== OPG062 – Phosphoprotein OPG062 in Vaccinia virus [P07396] ==

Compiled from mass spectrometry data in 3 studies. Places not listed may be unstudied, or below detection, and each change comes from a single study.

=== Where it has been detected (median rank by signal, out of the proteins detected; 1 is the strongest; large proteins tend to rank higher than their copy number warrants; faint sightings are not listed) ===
HFFF-TERT fibroblasts (Homo sapiens with Vaccinia virus) [no. 280 of 7200 (1 study)]

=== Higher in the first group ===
vaccinia virus 4 h vs 18 h mock, in human HFFF-TERT fibroblasts: 1.4-fold (n=3)
vaccinia virus 6 h vs 18 h mock, in human HFFF-TERT fibroblasts: 3.3-fold (n=3)
vaccinia virus 8 h vs 18 h mock, in human HFFF-TERT fibroblasts: 10-fold (n=3)
vaccinia virus 12 h vs 18 h mock, in human HFFF-TERT fibroblasts: 25-fold (n=3); this study has 3 more such comparisons
vaccinia virus infection (18 h) vs mock, in human HFFF-TERT fibroblasts, cell-surface glycoprotein enrichment: 4.9-fold (n=2)
vvDD-IL15 vaccinia virus infection vs mock, in human PANC-1 pancreatic carcinoma cells: 3.7-fold (n=4)
vvDD-IL2 vaccinia virus infection vs mock, in human PANC-1 pancreatic carcinoma cells: 3.4-fold (n=4)

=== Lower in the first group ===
MG132 (from 2 h after infection) vs no MG132, in vaccinia virus infection at 12 h, in human HFFF-TERT fibroblasts: 2.9-fold (n=3)

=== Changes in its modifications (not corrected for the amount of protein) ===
S40 phosphorylation (P07396): vvDD-IL2 vaccinia virus infection vs mock, in human PANC-1 pancreatic carcinoma cells: 6.1-fold higher (n=4)
S43 phosphorylation (P07396): vvDD-IL2 vaccinia virus infection vs mock, in human PANC-1 pancreatic carcinoma cells: 1.9-fold higher (n=4)
S52 phosphorylation (P07396): vvDD-IL2 vaccinia virus infection vs mock, in human PANC-1 pancreatic carcinoma cells: 5.2-fold higher (n=4)
S53 phosphorylation (P07396): vvDD-IL2 vaccinia virus infection vs mock, in human PANC-1 pancreatic carcinoma cells: 6.4-fold higher (n=4)
S61 phosphorylation (P07396): vvDD-IL2 vaccinia virus infection vs mock, in human PANC-1 pancreatic carcinoma cells: 7.5-fold higher (n=4)
S62 phosphorylation (P07396): vvDD-IL2 vaccinia virus infection vs mock, in human PANC-1 pancreatic carcinoma cells: 4.9-fold higher (n=4)
S64 phosphorylation (P07396): vvDD-IL2 vaccinia virus infection vs mock, in human PANC-1 pancreatic carcinoma cells: 9.8-fold higher (n=4)
S97 phosphorylation (P07396): vvDD-IL2 vaccinia virus infection vs mock, in human PANC-1 pancreatic carcinoma cells: 2.8-fold higher (n=4)
T10 phosphorylation (P07396): vvDD-IL2 vaccinia virus infection vs mock, in human PANC-1 pancreatic carcinoma cells: 1.6-fold higher (n=4)
T81 phosphorylation (P07396): vvDD-IL2 vaccinia virus infection vs mock, in human PANC-1 pancreatic carcinoma cells: 2.3-fold higher (n=4)